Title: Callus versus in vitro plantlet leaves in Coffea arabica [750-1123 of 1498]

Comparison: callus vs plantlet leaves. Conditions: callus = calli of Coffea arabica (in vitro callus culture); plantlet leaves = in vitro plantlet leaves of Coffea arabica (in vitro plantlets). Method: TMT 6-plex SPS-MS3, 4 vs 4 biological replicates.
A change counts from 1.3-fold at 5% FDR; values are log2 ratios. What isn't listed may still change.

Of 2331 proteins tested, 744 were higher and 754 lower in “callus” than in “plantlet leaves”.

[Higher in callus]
Gene or accession	Name	Organism	Log2 ratio
CDP05951			+0.9
CDO97086	Dynein assembly factor with WDR repeat domains 1		+0.9
CDP04073	Alanine--glyoxylate aminotransferase 2 homolog 3, mitochondrial		+0.9
CDP05740	Putative aconitate hydratase, cytoplasmic		+0.9
TFT4	14-3-3 protein 4	Solanum lycopersicum	+0.9
CDO98281	Glutamyl-tRNA(Gln) amidotransferase subunit A, chloroplastic/mitochondrial		+0.9
CDP17645	NADH--cytochrome b5 reductase 1		+0.9
CDO98800	Importin subunit alpha-1a		+0.9
CDO97662	Methionine S-methyltransferase		+0.9
CDP03757	Uncharacterized protein At1g03900		+0.9
CDO99002	Stem-specific protein TSJT1		+0.9
CDP09195			+0.8
SAHH	Adenosylhomocysteinase	Catharanthus roseus	+0.8
CDO97787			+0.8
CDP02257	Uncharacterized protein At5g39570		+0.8
CDP01209	Adenine phosphoribosyltransferase 1, chloroplastic		+0.8
CDP08007			+0.8
CDP01688	Isocitrate dehydrogenase		+0.8
CDP07526	Glucose-6-phosphate isomerase, cytosolic		+0.8
CDP09524	Cystathionine beta-lyase, chloroplastic		+0.8
CDP01691	UTP--glucose-1-phosphate uridylyltransferase		+0.8
CDO97753	O-fucosyltransferase 29		+0.8
CDP01098			+0.8
CDP01094	Phospho-2-dehydro-3-deoxyheptonate aldolase 1, chloroplastic		+0.8
CDP17899	Chorismate mutase 2		+0.8
CDP07233			+0.8
CDP16139	BURP domain-containing protein 3		+0.8
AVPL2	Pyrophosphate-energized membrane proton pump 3	Arabidopsis thaliana	+0.8
CDO97586	Ubiquitin-like domain-containing CTD phosphatase		+0.8
CDO97225			+0.8
CDP03347	Aldehyde dehydrogenase family 2 member C4		+0.8
CDP02389			+0.8
CDO98640			+0.8
CDP08299			+0.8
CDP08757			+0.8
CDP09175			+0.8
CDP07352			+0.8
CDP16886	Phosphoglycerate kinase, cytosolic		+0.8
VHA-d2	V-type proton ATPase subunit d2	Arabidopsis thaliana	+0.8
CDP04332	Leucine aminopeptidase		+0.8
CDP19676	Calcium-dependent protein kinase SK5		+0.8
CDP21199	Berberine bridge enzyme-like 21		+0.8
CDO99144			+0.8
CDP04705			+0.8
CDP09056	Probable aldo-keto reductase 2		+0.8
CDP19082	Methionine aminopeptidase 2A		+0.8
CDP15370	Fructose-bisphosphate aldolase 6, cytosolic		+0.8
CDP09514			+0.8
CDP05940	Probable protein phosphatase 2C 39		+0.8
CDO97386	Beta-ureidopropionase		+0.8
CDP12153	Long chain acyl-CoA synthetase 4		+0.8
CDP00069	UDP-glucuronic acid decarboxylase 6		+0.8
CDP06904	Uncharacterized protein At2g27730, mitochondrial		+0.8
CDO99735			+0.8
CDP09262			+0.8
CDP13911	Expansin-A4		+0.8
CDP20247	Probable 2-oxoglutarate-dependent dioxygenase AOP1.2		+0.8
CDP18237	Dihydrolipoyl dehydrogenase 1, chloroplastic		+0.8
CDO98981			+0.8
CDP15004	4-coumarate--CoA ligase-like 9		+0.8
CDP07601			+0.8
CDP16858	Alanine--tRNA ligase		+0.8
CDP13575			+0.8
CDO97253	3-oxo-Delta(4,5)-steroid 5-beta-reductase		+0.8
CDP17861	2,3-bisphosphoglycerate-independent phosphoglycerate mutase		+0.8
CDO99782	Glycerol-3-phosphate dehydrogenase SDP6, mitochondrial		+0.8
CDP07114	Protein disulfide isomerase-like 1-4		+0.8
CDP04933	26S proteasome regulatory subunit 6A homolog		+0.8
CDP09493			+0.7
CDP17101	Argininosuccinate lyase		+0.7
CDP19815			+0.7
CDP18654			+0.7
CDP15869	26S proteasome non-ATPase regulatory subunit 2 homolog A		+0.7
CDP13663			+0.7
MPP	Mitochondrial-processing peptidase subunit alpha	Solanum tuberosum	+0.7
CDP03035	Sucrose synthase		+0.7
CDP01681	Transmembrane 9 superfamily member 2		+0.7
CDP09035	Heat shock 70 kDa protein 1		+0.7
CDP06656	Diaminopimelate epimerase, chloroplastic		+0.7
CDP03266	NADP-dependent malic enzyme		+0.7
CDP06553	Probable glutathione S-transferase		+0.7
CDO97733	Pyrophosphate-energized membrane proton pump 2		+0.7
CDP01315			+0.7
GAPC2	Glyceraldehyde-3-phosphate dehydrogenase 2, cytosolic	Zea mays	+0.7
CDP13003	AP-1 complex subunit mu-2		+0.7
CDO99714	Probable dolichyl-diphosphooligosaccharide--protein glycosyltransferase subunit 3B		+0.7
CDP16654			+0.7
CDP10756	Premnaspirodiene oxygenase		+0.7
CDP16255			+0.7
CDP08867			+0.7
CDP03072	Proteasome subunit alpha type-6		+0.7
CDP04540			+0.7
CDP11417	Cellulose synthase A catalytic subunit 6		+0.7
CDP15319	Eukaryotic initiation factor 4A-III homolog		+0.7
CDP05357			+0.7
CDP03835	Methylthioribose kinase		+0.7
CDP14176	Protein FATTY ACID EXPORT 1, chloroplastic		+0.7
CDP00783			+0.7
P25795	Aldehyde dehydrogenase family 7 member A1	Pisum sativum	+0.7
CDP11069	Guanosine nucleotide diphosphate dissociation inhibitor 1		+0.7
CDO97339	Probable aldo-keto reductase 1		+0.7
CDP00451	Probable 6-phosphogluconolactonase 3, chloroplastic		+0.7
CDP16502	Putative late blight resistance protein homolog R1A-10		+0.7
CDO97948	IAA-amino acid hydrolase ILR1-like 4		+0.7
CDP02978	3-oxoacyl-[acyl-carrier-protein] synthase 3 B, chloroplastic		+0.7
CDP13320	NADH dehydrogenase [ubiquinone] flavoprotein 1, mitochondrial		+0.7
CDP11605	Caffeoylshikimate esterase		+0.7
CDP07782			+0.7
CDP07460	Probable cysteine protease RD21C		+0.7
CDP09013	Actin-depolymerizing factor 2		+0.7
CDP06645			+0.7
P80269	NADH dehydrogenase [ubiquinone] iron-sulfur protein 8, mitochondrial	Solanum tuberosum	+0.7
CDP15756			+0.7
CDP14345	Proteasome subunit alpha type-3		+0.7
CDO98851	Elongation factor Tu, plastid		+0.7
CDP09938			+0.7
CDO96958			+0.7
CDO99064	Probable prefoldin subunit 2		+0.7
CDP06032	Gamma-glutamyl hydrolase 2		+0.7
PPA-AT	Bifunctional aspartate aminotransferase and glutamate/aspartate-prephenate aminotransferase	Petunia hybrida	+0.7
CDO98878			+0.7
CDO99575			+0.7
CDP14886	Cytochrome c1-1, heme protein, mitochondrial		+0.7
CDO98145	Phospholipase D alpha 1		+0.7
CDP07926	3-isopropylmalate dehydrogenase 2, chloroplastic		+0.7
CDP12785	Actin-2		+0.7
CDP20021	Outer envelope pore protein 16-3, chloroplastic/mitochondrial		+0.7
CDO99132	GDP-mannose 3,5-epimerase		+0.7
CDP21297			+0.7
CDO96924	Proteasome subunit alpha type-7		+0.7
CDO99931	Exocyst complex component EXO70A1		+0.7
CDP07999	D-3-phosphoglycerate dehydrogenase 1, chloroplastic		+0.7
CDP06731	DnaJ protein P58IPK homolog B		+0.7
CDO99750			+0.7
CDP03312	Peroxisomal fatty acid beta-oxidation multifunctional protein AIM1		+0.6
CDP01161			+0.6
CDP01880	26S proteasome non-ATPase regulatory subunit 4 homolog		+0.6
CDP16734	Aspartokinase 1, chloroplastic		+0.6
CDP09071	Oxysterol-binding protein-related protein 3C		+0.6
CDP14400	Succinate--CoA ligase		+0.6
CDO98082	Protein CDI		+0.6
CDP12982	Pyruvate kinase, cytosolic isozyme		+0.6
CDP19847	Glutamate dehydrogenase A		+0.6
CDP09214	Ran-binding protein 1 homolog a		+0.6
CDO97936	Ubiquitin carboxyl-terminal hydrolase 6		+0.6
CDP13300	Glyceraldehyde-3-phosphate dehydrogenase 2, cytosolic		+0.6
CDP07235			+0.6
CDP16169	D-amino-acid transaminase, chloroplastic		+0.6
CDP08010	Glutathione S-transferase U7		+0.6
CDP10177			+0.6
CDO97759			+0.6
GAPC1	Glyceraldehyde-3-phosphate dehydrogenase GAPC1, cytosolic	Arabidopsis thaliana	+0.6
CDO99119	ATP sulfurylase 4, chloroplastic		+0.6
CDO97818	25.3 kDa vesicle transport protein		+0.6
CDP15949	Aspartate aminotransferase, mitochondrial		+0.6
CDP04680	Ent-kaur-16-ene synthase, chloroplastic		+0.6
CDP02981	NADPH--cytochrome P450 reductase		+0.6
CDP20628	Protein EXORDIUM-like 2		+0.6
CDO97700	3-phosphoshikimate 1-carboxyvinyltransferase, chloroplastic		+0.6
CDP01995	Gamma carbonic anhydrase 1, mitochondrial		+0.6
CDP15893			+0.6
CDP17235	Importin subunit alpha-2		+0.6
CDP16711	Tropinone reductase-like 2		+0.6
PRO1	Profilin-1	Ricinus communis	+0.6
CDP07270			+0.6
CDP06176			+0.6
CDP09749			+0.6
CDP03367			+0.6
CDP10604	Coatomer subunit beta-1		+0.6
CDP03636			+0.6
CDO97371	Methylmalonate-semialdehyde dehydrogenase [acylating], mitochondrial		+0.6
CDP09698	Elongation factor 1-beta 2		+0.6
CDO99244			+0.6
CDP09783	Elicitor-responsive protein 3		+0.6
CDP02731			+0.6
CDP01169	Phosphopantothenate--cysteine ligase 2		+0.6
CDP14675	Isocitrate lyase		+0.6
CDP14142	Nuclear pore complex protein NUP93A		+0.6
CDP05127	Protein SGT1 homolog		+0.6
CDP15892	Acyl-coenzyme A oxidase 3, peroxisomal		+0.6
CDP00938			+0.6
CDP06726			+0.6
CDP05219	Membrane steroid-binding protein 2		+0.6
CDP00087	Very-long-chain enoyl-CoA reductase		+0.6
CDP08271	ATP-dependent zinc metalloprotease FTSH 4, mitochondrial		+0.6
CDP18251			+0.6
CDP14414			+0.6

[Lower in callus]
Gene or accession	Name	Matched species	Log2 ratio
CDP09547	Ferredoxin-dependent glutamate synthase 1, chloroplastic/mitochondrial		-1.3
CDP08704	Hydroquinone glucosyltransferase		-1.3
CDP11390	Fructose-1,6-bisphosphatase, cytosolic		-1.3
CDP04225	Flavin mononucleotide hydrolase 1, chloroplatic		-1.3
CDP21112			-1.3
CDP10426			-1.3
CDP07263	Protein PLASTID MOVEMENT IMPAIRED 1		-1.3
CDP02089			-1.3
CDP01149	Uncharacterized oxidoreductase At4g09670		-1.3
CDO98761	ATP-citrate synthase beta chain protein 2		-1.3
CDP05293			-1.3
CDP00396			-1.3
CDP07058	UDP-glycosyltransferase 86A1		-1.3
CDP13926	Uroporphyrinogen decarboxylase 2, chloroplastic		-1.2
CDP02112			-1.2
ndhJ	NAD(P)H-quinone oxidoreductase subunit J, chloroplastic	Coffea arabica	-1.2
CDP08794	L-3-cyanoalanine synthase 1, mitochondrial		-1.2
CDO99026	2-hydroxyisoflavanone dehydratase		-1.2
CDP12690	Rhodanese-like domain-containing protein 11, chloroplastic		-1.2
CDP14563			-1.2
GOLS4	Galactinol synthase 4	Arabidopsis thaliana	-1.2
CDP15034	Nucleoside diphosphate kinase 2, chloroplastic		-1.2
CDP12166	UDP-glucose 4-epimerase GEPI48		-1.2
CDP06380	Serine/threonine-protein kinase STN8, chloroplastic		-1.2
CDP14299	Tubulin alpha-5 chain		-1.2
CDP09055	Outer envelope pore protein 16, chloroplastic		-1.2
CDP08917	Histone deacetylase complex subunit SAP18		-1.2
CDP10278			-1.2
CDP03050			-1.2
rbcL	Ribulose bisphosphate carboxylase large chain	Piper cenocladum	-1.2
CDP14020	Phosphoinositide phospholipase C 2		-1.2
CDP05040	Protein phosphatase 2C 57		-1.2
CDP01354	Protein TIC 22, chloroplastic		-1.2
CDP02833			-1.2
CDP07300			-1.2
CDO99014			-1.2
CDP19988	Basic endochitinase		-1.2
CDP19989			-1.2
CDP16744	Cytochrome b-c1 complex subunit Rieske, mitochondrial		-1.2
CDP11540			-1.2
CDP05172	Short-chain dehydrogenase TIC 32, chloroplastic		-1.2
CDO99889	Copper transport protein CCH		-1.2
CDP18648	Probable galactinol--sucrose galactosyltransferase 2		-1.2
CDO97900	Glyoxylate/succinic semialdehyde reductase 2, chloroplastic		-1.1
CDP03304			-1.1
CDP06122	Translation initiation factor IF-2, chloroplastic		-1.1
REC2	Protein REDUCED CHLOROPLAST COVERAGE 2	Arabidopsis thaliana	-1.1
CDP08560			-1.1
CDP01317	Subtilisin-like protease SBT3		-1.1
CDP04353	Caffeoylshikimate esterase		-1.1
CDP11707	Phosphomevalonate kinase, peroxisomal		-1.1
CDP16244	Thaumatin-like protein		-1.1
CDO98511	Inorganic pyrophosphatase TTM1		-1.1
CDP07321	L-ascorbate oxidase homolog		-1.1
CDO97383	Fructose-1,6-bisphosphatase, chloroplastic		-1.1
CDP21564	Aquaporin PIP2-7		-1.1
CDP07461			-1.1
CDP10971			-1.1
accD	Acetyl-coenzyme A carboxylase carboxyl transferase subunit beta, chloroplastic	Coffea arabica	-1.1
CDP00743			-1.1
CDP01465			-1.1
CDP17361	Uncharacterized protein At5g01610		-1.1
CDP02399	Protein CROWDED NUCLEI 1		-1.1
CDP09865			-1.1
CDP14353			-1.1
CDP04908	Protein BOLA4, chloroplastic/mitochondrial		-1.1
CDP04583			-1.1
CDO98924	Acyl carrier protein 1, chloroplastic		-1.1
CDP02702			-1.1
CDP17069			-1.1
CDO98551	Subtilisin-like protease SBT2.6		-1.1
CDP00492	Heat shock protein 90-5, chloroplastic		-1.1
CDP17809	Probable carboxylesterase 8		-1.1
AOX2	Ubiquinol oxidase 2, mitochondrial	Arabidopsis thaliana	-1.1
CDP18326	Delta-aminolevulinic acid dehydratase 1, chloroplastic		-1.1
CDP10213			-1.1
CDP16891			-1.0
CDP00857			-1.0
CDP01900	Naringenin,2-oxoglutarate 3-dioxygenase		-1.0
CDP02516			-1.0
CDP17063	ATP-dependent Clp protease proteolytic subunit 5, chloroplastic		-1.0
CDP05930	Probable bifunctional methylthioribulose-1-phosphate dehydratase/enolase-phosphatase E1 1		-1.0
CDP05292			-1.0
CDP02958	Calmodulin-binding protein 60 C		-1.0
CDO97994	RuBisCO large subunit-binding protein subunit beta, chloroplastic		-1.0
CDP08886			-1.0
CDP18054	Probable polyol transporter 6		-1.0
CDP06746	Synaptotagmin-5		-1.0
CDP16026	Cytochrome P450 97B2, chloroplastic		-1.0
CDP01521			-1.0
FTSZ1	Cell division protein FtsZ homolog 1, chloroplastic	Arabidopsis thaliana	-1.0
CDP08858	(+)-neomenthol dehydrogenase		-1.0
CDP08640			-1.0
CDP00865			-1.0
CDP06301			-1.0
CDP07633			-1.0
CDP17505	Enoyl-[acyl-carrier-protein] reductase		-1.0
CDP04106	Ycf3-interacting protein 1, chloroplastic		-1.0
CDP15236	Intermediate cleaving peptidase 55, mitochondrial		-1.0
CDO99712	Thiamine thiazole synthase 2, chloroplastic		-1.0
CDP01999	Phenylcoumaran benzylic ether reductase PT1		-1.0
CDP01780			-1.0
CDO97433			-1.0
CDP15196	S-adenosylmethionine synthase 3		-1.0
CDP03289	Probable lactoylglutathione lyase, chloroplastic		-1.0
CDO97748			-1.0
CDO96922	L-ascorbate peroxidase 3		-1.0
CDP17279	L-type lectin-domain containing receptor kinase IV.2		-1.0
CDO99943	Cytosolic sulfotransferase 6		-1.0
CDP05080	Spermine synthase		-1.0
CDP08838	Remorin		-1.0
CDP15782	RNA-binding KH domain-containing protein PEPPER		-1.0
CDP07588	Allene oxide synthase 1, chloroplastic		-1.0
CDP03458			-0.9
CDO99391			-0.9
CDP16938	Inosine-5'-monophosphate dehydrogenase		-0.9
CDP13602	Porphobilinogen deaminase, chloroplastic		-0.9
CDP00289	Hypersensitive-induced response protein 1		-0.9
CDP07552	Chaperonin-like RbcX protein 2, chloroplastic		-0.9
CDP16760			-0.9
CDP10929	L-ascorbate peroxidase T, chloroplastic		-0.9
CDP20574	Protein REDOX 2		-0.9
CDO96950	Triosephosphate isomerase, chloroplastic		-0.9
CDP05814			-0.9
CDP06093	Polyphenol oxidase I, chloroplastic		-0.9
CDP02226	Protease Do-like 8, chloroplastic		-0.9
CDP03530			-0.9
CDP09097	Protein TOC75-3, chloroplastic		-0.9
CDP19907	Anthocyanidin reductase ((2S)-flavan-3-ol-forming)		-0.9
CDP02823	Outer envelope pore protein 24A, chloroplastic		-0.9
CDP04919			-0.9
CDP16210			-0.9
CDP01855			-0.9
psbF	Cytochrome b559 subunit beta	Marchantia polymorpha	-0.9
CDP05010	Probable 6-phosphogluconolactonase 4, chloroplastic		-0.9
CDP07745			-0.9
CDO99475			-0.9
CDP09418			-0.9
CDO99125			-0.9
CDP18539	Plastid lipid-associated protein 3, chloroplastic		-0.9
CDP17016	Nitrogen regulatory protein P-II homolog		-0.9
CDP15943	Phospholipase A1-II 3		-0.9
CDP04145	V-type proton ATPase subunit H		-0.9
CDP21533			-0.9
CDP19662	Adenylylsulfatase HINT1		-0.9
CDP02820	Splicing factor U2af large subunit B		-0.9
CDP03936	40S ribosomal protein S8-1		-0.9
CDP07496	Eugenol synthase 1		-0.9
CDO98067	MAR-binding filament-like protein 1-1		-0.9
CDP13307	3-oxoacyl-[acyl-carrier-protein] reductase, chloroplastic		-0.9
CDO97702	Transketolase, chloroplastic		-0.9
CDP16812	Red chlorophyll catabolite reductase, chloroplastic		-0.9
CDP04404			-0.9
CDP14410	Heterogeneous nuclear ribonucleoprotein 1		-0.8
CDP17754			-0.8
CDO97659			-0.8
CDP21922	3-isopropylmalate dehydrogenase, chloroplastic		-0.8
CDP03573			-0.8
CDP04455	Plastid-lipid-associated protein, chloroplastic		-0.8
CDP02303	Chaperone protein ClpB3, chloroplastic		-0.8
CDP06637	Short-chain dehydrogenase TIC 32 B, chloroplastic		-0.8
CDP02191			-0.8
CDO96949	Triosephosphate isomerase, chloroplastic		-0.8
clpP	ATP-dependent Clp protease proteolytic subunit	Coffea arabica	-0.8
CDO98072	Nuclear pore complex protein NUP50A		-0.8
CDP08770			-0.8
CDP11254	Adenylylsulfatase HINT1		-0.8
MAGO2	Protein mago nashi homolog 2	Oryza sativa	-0.8
CDP12706	Quinolinate synthase, chloroplastic		-0.8
CDP02098	Monodehydroascorbate reductase 4, peroxisomal		-0.8
CDP07426	Ultraviolet-B receptor UVR8		-0.8
CDP08336			-0.8
CDP20926			-0.8
CDP16699			-0.8
CDP19061	Acyl-CoA-binding protein		-0.8
CDP09869			-0.8
psaA	Photosystem I P700 chlorophyll a apoprotein A1	Liriodendron tulipifera	-0.8
CDP18159			-0.8
CDP01446			-0.8
CDP10906	Long chain acyl-CoA synthetase 7, peroxisomal		-0.8
CDP05756			-0.8
AIP1	DEAD-box ATP-dependent RNA helicase 56	Oryza sativa	-0.8
CDP15399	Purple acid phosphatase 22		-0.8
CDP06317			-0.8
CDO97342			-0.8
CDP07038	ADP-ribosylation factor-like protein 8c		-0.8
CDP11816	Peroxisome biogenesis protein 22		-0.8